SEG1 Eisosome protein SEG1 in Saccharomyces cerevisiae

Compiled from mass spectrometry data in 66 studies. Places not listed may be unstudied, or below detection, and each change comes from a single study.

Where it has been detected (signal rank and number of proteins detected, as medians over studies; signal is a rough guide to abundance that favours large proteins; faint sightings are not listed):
cultured cells | no. 1500 of 3500 (53 studies, middle half 1000 to 2000)
colonies | no. 1400 of 2500 (1 study)

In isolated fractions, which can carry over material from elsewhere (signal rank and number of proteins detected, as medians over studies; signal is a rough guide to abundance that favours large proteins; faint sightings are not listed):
cultured cells, crude membranes | no. 160 of 3500 (1 study)
cultured cells, carbonate-washed membranes | no. 350 of 2900 (1 study)
cultured cells, ER membranes, Rtn1 immunoisolation | no. 290 of 1600 (1 study)
cultured cells, mitochondria | no. 580 of 2800 (1 study)
cultured cells, chromatin | no. 740 of 4300 (2 studies, 650 to 830)

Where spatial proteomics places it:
plasma membrane | yeast cells

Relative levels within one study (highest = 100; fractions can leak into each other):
fractions of cultured cells: ER membranes, Rtn1 immunoisolation 100, crude membranes 74, carbonate-washed membranes 48, whole 38
fractions of cultured cells: 1,000 g pellet 100, 3,000 g pellet 81, 6,000 g pellet 37, 12,000 g pellet 21, down to cytosol 1

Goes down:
37 °C for 30 min then recovery at 25 °C vs 25 °C, in soluble fraction of Saccharomyces cerevisiae cultures: 3.4× (n=3)
Zeocin vs untreated, in wild-type cells, in chromatin fraction of alpha-factor G1-arrested Saccharomyces cerevisiae cells: 1.9× (n=3)
42 °C for 60 min vs 25 °C, Hsf1-depleted Msn2/4-deleted cells, in Saccharomyces cerevisiae cells: 3.3× (n=3)
Hsf1 depletion with Msn2/Msn4 deletion vs wild type, at 37 °C for 60 min, in Saccharomyces cerevisiae cells: 2× (n=3)
desiccated and rehydrated soluble fraction vs total lysate, in clarified lysate of Saccharomyces cerevisiae BY4742 cells from log-phase culture: 1.5× (n=3)

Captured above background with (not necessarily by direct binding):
telomeric DNA bait vs control DNA bait pull-down, in pull-downs with DNA baits from soluble protein extracts of wild-type Saccharomyces cerevisiae cells: 23× (n=4)
telomeric DNA bait vs control DNA bait pull-down, in pull-downs with DNA baits from soluble protein extracts of telomerase-negative (tlc1) Saccharomyces cerevisiae cells at senescence: 240× (n=4)
Xrn1-TAP eluate vs total cell extract, post-diauxic shift, in Xrn1-TAP affinity purifications from Saccharomyces cerevisiae (BY4741 background) vs total cell extracts of Saccharomyces cerevisiae Xrn1-TAP strain (BY4741 background): 34× (n=3)
Prp43-TAP pull-down vs untagged control pull-down, in TAP pull-downs from Saccharomyces cerevisiae BY4741 cells grown in YPD: 9.2× (n=4)
TurboID-V5-Rts3 vs TurboID-V5-Envy, in streptavidin pull-downs from biotin-labelled Saccharomyces cerevisiae cells treated with rapamycin (200 ng/ml, 30 min): 3× (n=3)
TurboID-V5-Rts3 vs NLS-TurboID-V5-Envy, in streptavidin pull-downs from biotin-labelled Saccharomyces cerevisiae cells treated with rapamycin (200 ng/ml, 30 min): 2.2× (n=3)

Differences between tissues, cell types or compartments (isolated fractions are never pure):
Elo3-isolated ER membranes vs whole cell lysate, in Saccharomyces cerevisiae cells expressing Elo3 bait grown in SCD complete medium: 2.6× lower (n=3)
Rtn1-isolated ER membranes vs whole cell lysate, in Saccharomyces cerevisiae cells expressing Rtn1 bait grown in SCD complete medium: 2.8× lower (n=3)

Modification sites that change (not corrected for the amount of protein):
S100 phosphorylation (Q04279): rapamycin for 1 h vs untreated, in npr1 deletion cells, in Saccharomyces cerevisiae cells grown in synthetic dextrose complete medium: 1.9× higher (n=3)
S100 phosphorylation (Q04279): nocodazole mitotic arrest (90 min) vs early S-phase (30 min) after release from G1, in W303 Saccharomyces cerevisiae cells synchronized in G1 with alpha factor and released: 1.9× higher (n=3)
S100 phosphorylation (Q04279): nitrogen starvation vs exponential growth, wild type, in Saccharomyces cerevisiae wild-type cells grown in synthetic dextrose complete medium: 2× higher (n=6)
S100 phosphorylation (Q04279): starvation vs exponential growth, in Saccharomyces cerevisiae BY4741 cells: 2.5× lower (n=2)
S118 phosphorylation (Q04279): starvation vs exponential growth, in Saccharomyces cerevisiae BY4741 cells: 2.3× higher (n=2)
S217 phosphorylation (Q04279): starvation vs exponential growth, in Saccharomyces cerevisiae BY4741 cells: 14× higher (n=2)
S220 phosphorylation (Q04279): starvation vs exponential growth, in Saccharomyces cerevisiae BY4741 cells: 15× higher (n=2)
S235 phosphorylation (Q04279): starvation vs exponential growth, in Saccharomyces cerevisiae BY4741 cells: 3.5× higher (n=2)
S238 phosphorylation (Q04279): starvation vs exponential growth, in Saccharomyces cerevisiae BY4741 cells: 4.5× higher (n=2)
S241 phosphorylation (Q04279): starvation vs exponential growth, in Saccharomyces cerevisiae BY4741 cells: 12× lower (n=2)
S248 phosphorylation (Q04279): starvation vs exponential growth, in Saccharomyces cerevisiae BY4741 cells: 7.3× higher (n=2)
S310 phosphorylation (Q04279): nitrogen starvation vs exponential growth, wild type, in Saccharomyces cerevisiae wild-type cells grown in synthetic dextrose complete medium: 1.5× higher (n=6)
S319 phosphorylation (Q04279): starvation vs exponential growth, in Saccharomyces cerevisiae BY4741 cells: 2.4× lower (n=2)
S352 phosphorylation (Q04279): starvation vs exponential growth, in Saccharomyces cerevisiae BY4741 cells: 2.5× lower (n=2)
S378 phosphorylation (Q04279): nitrogen starvation vs exponential growth, wild type, in Saccharomyces cerevisiae wild-type cells grown in synthetic dextrose complete medium: 1.6× lower (n=6)
S450 phosphorylation (Q04279): 8 days of starvation vs exponential growth, both untreated, in Saccharomyces cerevisiae cells grown in SD medium: 4.1× lower (n=3)
S450 phosphorylation (Q04279): heat shock vs exponential growth, both untreated, in Saccharomyces cerevisiae cells grown in SD medium: 1.6× lower (n=3)
S461 phosphorylation (Q04279): 8 days of starvation vs exponential growth, both untreated, in Saccharomyces cerevisiae cells grown in SD medium: 3.1× higher (n=3)
S461 phosphorylation (Q04279): starvation vs exponential growth, in Saccharomyces cerevisiae BY4741 cells: 1.6× lower (n=2)
S473 phosphorylation (Q04279): nitrogen starvation vs exponential growth, wild type, in Saccharomyces cerevisiae wild-type cells grown in synthetic dextrose complete medium: 1.8× higher (n=6)
S48 phosphorylation (Q04279): starvation vs exponential growth, in Saccharomyces cerevisiae BY4741 cells: 1.6× higher (n=2)
S537 phosphorylation (Q04279): starvation vs exponential growth, in Saccharomyces cerevisiae BY4741 cells: 2.8× higher (n=2)
S545 phosphorylation (Q04279): starvation vs exponential growth, in Saccharomyces cerevisiae BY4741 cells: 4.4× higher (n=2)
S63 phosphorylation (Q04279): 8 days of starvation vs exponential growth, both untreated, in Saccharomyces cerevisiae cells grown in SD medium: 8.6× lower (n=3)
S645 phosphorylation (Q04279): nocodazole mitotic arrest (90 min) vs early S-phase (30 min) after release from G1, in W303 Saccharomyces cerevisiae cells synchronized in G1 with alpha factor and released: 1.9× higher (n=3)
S645 phosphorylation (Q04279): heat shock vs exponential growth, both untreated, in Saccharomyces cerevisiae cells grown in SD medium: 2.7× lower (n=3)
S65 phosphorylation (Q04279): 8 days of starvation vs exponential growth, both untreated, in Saccharomyces cerevisiae cells grown in SD medium: 3.3× lower (n=3)
S654 phosphorylation (Q04279): nitrogen starvation vs exponential growth, wild type, in Saccharomyces cerevisiae wild-type cells grown in synthetic dextrose complete medium: 9.7× higher (n=6)
S66 phosphorylation (Q04279): 8 days of starvation vs exponential growth, both untreated, in Saccharomyces cerevisiae cells grown in SD medium: 2.5× lower (n=3)
S669 phosphorylation (Q04279): nitrogen starvation vs exponential growth, wild type, in Saccharomyces cerevisiae wild-type cells grown in synthetic dextrose complete medium: 1.8× higher (n=6)
S669 phosphorylation (Q04279): starvation vs exponential growth, in Saccharomyces cerevisiae BY4741 cells: 1.9× lower (n=2)
S69 phosphorylation (Q04279): 8 days of starvation vs exponential growth, both untreated, in Saccharomyces cerevisiae cells grown in SD medium: 2.2× lower (n=3)
S702 phosphorylation (Q04279): 8 days of starvation vs exponential growth, both untreated, in Saccharomyces cerevisiae cells grown in SD medium: 5.7× higher (n=3)
S702 phosphorylation (Q04279): starvation vs exponential growth, in Saccharomyces cerevisiae BY4741 cells: 3.3× higher (n=2)
S758 and/or S761 phosphorylation (Q04279): Ppz1 overexpression vs wild type, 240 min in galactose, in Saccharomyces cerevisiae BY4741 and GAL1-PPZ1 strain cells grown on raffinose and shifted to galactose: 2.8× higher (n=4)
S758 and/or S761 phosphorylation (Q04279): heat shock vs exponential growth, both untreated, in Saccharomyces cerevisiae cells grown in SD medium: quantified only in heat shock untreated (n=3)
S810 phosphorylation (Q04279): nitrogen starvation vs exponential growth, wild type, in Saccharomyces cerevisiae wild-type cells grown in synthetic dextrose complete medium: 1.6× lower (n=6)
S816 phosphorylation (Q04279): nitrogen starvation vs exponential growth, wild type, in Saccharomyces cerevisiae wild-type cells grown in synthetic dextrose complete medium: 1.6× lower (n=6)
S818 phosphorylation (Q04279): 8 days of starvation vs exponential growth, both untreated, in Saccharomyces cerevisiae cells grown in SD medium: quantified only in day 8 untreated (n=3)
S818 phosphorylation (Q04279): starvation vs exponential growth, in Saccharomyces cerevisiae BY4741 cells: 2.4× higher (n=2)
S870 phosphorylation (Q04279): nitrogen starvation vs exponential growth, wild type, in Saccharomyces cerevisiae wild-type cells grown in synthetic dextrose complete medium: 3.6× higher (n=6)
S874 phosphorylation (Q04279): rapamycin for 1 h vs untreated, in npr1 deletion cells, in Saccharomyces cerevisiae cells grown in synthetic dextrose complete medium: 1.7× higher (n=3)
S875 phosphorylation (Q04279): rapamycin for 1 h vs untreated, in npr1 deletion cells, in Saccharomyces cerevisiae cells grown in synthetic dextrose complete medium: 1.7× higher (n=3)
S875 phosphorylation (Q04279): nitrogen starvation vs exponential growth, wild type, in Saccharomyces cerevisiae wild-type cells grown in synthetic dextrose complete medium: 2.8× higher (n=6)
S875 phosphorylation (Q04279): starvation vs exponential growth, in Saccharomyces cerevisiae BY4741 cells: quantified only in Exponential (n=2)
S895 phosphorylation (Q04279): 8 days of starvation vs exponential growth, both untreated, in Saccharomyces cerevisiae cells grown in SD medium: 47× lower (n=3)
S895 phosphorylation (Q04279): heat shock vs exponential growth, both untreated, in Saccharomyces cerevisiae cells grown in SD medium: 14× lower (n=3)
S895 phosphorylation (Q04279): starvation vs exponential growth, in Saccharomyces cerevisiae BY4741 cells: 5.9× lower (n=2)
S895 and/or S898 phosphorylation (Q04279): Ppz1 overexpression vs wild type, 240 min in galactose, in Saccharomyces cerevisiae BY4741 and GAL1-PPZ1 strain cells grown on raffinose and shifted to galactose: 2.4× lower (n=4)
S898 phosphorylation (Q04279): nocodazole mitotic arrest (90 min) vs early S-phase (30 min) after release from G1, in W303 Saccharomyces cerevisiae cells synchronized in G1 with alpha factor and released: 2.1× higher (n=3)
S898 phosphorylation (Q04279): PKA inhibitor vs untreated, in exponential growth, in Saccharomyces cerevisiae cells grown in SD medium: 2× lower (n=3)
S898 phosphorylation (Q04279): 8 days of starvation vs exponential growth, both untreated, in Saccharomyces cerevisiae cells grown in SD medium: 42× lower (n=3)
S898 phosphorylation (Q04279): heat shock vs exponential growth, both untreated, in Saccharomyces cerevisiae cells grown in SD medium: 13× lower (n=3)
S898 phosphorylation (Q04279): starvation vs exponential growth, in Saccharomyces cerevisiae BY4741 cells: 8.6× lower (n=2)
S903 phosphorylation (Q04279): nocodazole mitotic arrest (90 min) vs early S-phase (30 min) after release from G1, in W303 Saccharomyces cerevisiae cells synchronized in G1 with alpha factor and released: 1.8× higher (n=3)
S91 phosphorylation (Q04279): starvation vs exponential growth, in Saccharomyces cerevisiae BY4741 cells: 2.9× higher (n=2)
S911 phosphorylation (Q04279): nitrogen starvation vs exponential growth, wild type, in Saccharomyces cerevisiae wild-type cells grown in synthetic dextrose complete medium: 1.6× higher (n=6)
S923 phosphorylation (Q04279): rim15 deletion vs wild type, both treated with rapamycin for 1 h, in Saccharomyces cerevisiae cells grown in synthetic dextrose complete medium: 4.3× lower (n=3)
S923 phosphorylation (Q04279): nocodazole mitotic arrest (90 min) vs early S-phase (30 min) after release from G1, in W303 Saccharomyces cerevisiae cells synchronized in G1 with alpha factor and released: 1.4× higher (n=3)
T675 phosphorylation (Q04279): nocodazole mitotic arrest (90 min) vs early S-phase (30 min) after release from G1, in W303 Saccharomyces cerevisiae cells synchronized in G1 with alpha factor and released: 2.5× higher (n=3)
T675 phosphorylation (Q04279): 8 days of starvation vs exponential growth, both untreated, in Saccharomyces cerevisiae cells grown in SD medium: 2.9× lower (n=3)
T675 phosphorylation (Q04279): starvation vs exponential growth, in Saccharomyces cerevisiae BY4741 cells: 24× lower (n=2)